# Alpha-actinin-1 (ACTN1) in Bos taurus [Q3B7N2]

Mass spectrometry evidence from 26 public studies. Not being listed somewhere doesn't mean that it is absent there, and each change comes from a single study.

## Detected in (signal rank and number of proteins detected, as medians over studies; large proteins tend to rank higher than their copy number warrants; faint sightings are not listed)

* blastocyst; #50 of 2200 (2 studies, 49 to 51)
* endometrial epithelial cells; #46 of 1700 (1 study)
* MDBK cells; #71 of 3100 (1 study)
* MDBK cells (Bos taurus with Caprine alphaherpesvirus 1); #76 of 3100 (1 study)
* granulosa cells; #110 of 4100 (1 study)
* rumen epithelium; #98 of 3000 (1 study)
* peripheral blood lymphocytes; #80 of 1900 (1 study)
* soft palate epithelial cells (Bos taurus with Foot-and-mouth disease virus); #93 of 2400 (1 study)
* cerebral cortex; #72 of 1200 (1 study)
* arcuate nucleus; #180 of 4300 (1 study)
* milk somatic cells; #120 of 1500 (1 study)
* myoblasts; #230 of 4800 (1 study)
* oocytes; #110 of 840 (1 study)
* skeletal muscle; #60 of 220 (1 study)
* submandibular gland; #250 of 3100 (1 study)
* embryo; #180 of 1700 (1 study)
* anterior pituitary; #320 of 3800 (1 study)
* blood serum; #150 of 400 (1 study)
* testis; #560 of 4400 (1 study)
* 8-12 cell embryo; #360 of 1600 (1 study)
* kidney; #660 of 5200 (1 study)
* corpus luteum; #420 of 1700 (1 study)
* milk; #250 of 410 (1 study)
* 4-6 cell embryo; #580 of 1600 (1 study)
* liver; #420 of 720 (1 study)
* longissimus thoracis muscle; #400 of 600 (1 study)

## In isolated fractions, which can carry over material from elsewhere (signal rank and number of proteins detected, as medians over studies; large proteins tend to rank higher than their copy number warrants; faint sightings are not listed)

* oviduct, decellularized extracellular matrix; #82 of 2500 (1 study)
* ovarian medulla, decellularized extracellular matrix; #100 of 2200 (1 study)
* fetal bovine serum, small extracellular vesicles; #120 of 800 (1 study)
* ovarian cortex, decellularized extracellular matrix; #190 of 1900 (1 study)
* endometrium, decellularized extracellular matrix; #270 of 1900 (1 study)

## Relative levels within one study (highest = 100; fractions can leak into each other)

* blastocyst 100, 8-12 cell embryo 20, 4-6 cell embryo 12
* oviduct decellularized extracellular matrix 100, ovarian medulla decellularized extracellular matrix 94, ovarian cortex decellularized extracellular matrix 37, endometrium decellularized extracellular matrix 21

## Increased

* estrous cycle day >18 vs day 13-17 (regression) — corpus luteum of German Fleckvieh dairy cows — 4.5x (n=8)
* blastocyst vs 8-12 cell stage — pools of 4 in vivo-developed embryos from Holstein donor cows — 2.4x (n=4)
* conventional differentiation medium vs undifferentiated myoblasts in myoblast medium — primary bovine myoblast lines derived from skeletal muscle and expanded in culture — 1.5x (n=2)

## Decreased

* heat inactivation after EV depletion vs no heat inactivation — small extracellular vesicles isolated by ultracentrifugation from foetal bovine serum — 1.8x (n=3)
* heat inactivation after EV depletion vs heat inactivation before EV depletion — small extracellular vesicles isolated by ultracentrifugation from foetal bovine serum — 1.7x (n=3)

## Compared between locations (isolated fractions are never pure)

* endometrium vs oviduct — Bos taurus decellularized extracellular matrix — 4.7x lower (n=10)
* ovarian cortex vs ovarian medulla — Bos taurus decellularized extracellular matrix — 2.5x lower (n=10)